**Mesocricetus auratus Slc2a1 Solute carrier family 2 facilitated glucose transporter member 1 [A0A1U7R993]**

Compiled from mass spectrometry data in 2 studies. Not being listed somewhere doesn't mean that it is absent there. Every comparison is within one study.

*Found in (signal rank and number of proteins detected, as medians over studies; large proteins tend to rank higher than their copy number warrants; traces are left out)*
inferior colliculus | no. 660 of 5000 (1 study)
BHK-21 cells | no. 3700 of 7000 (1 study)

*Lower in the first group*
hamster BHK-21 fibroblast cells; 4 °C cold exposure vs 37 °C: 1.5x (n=4)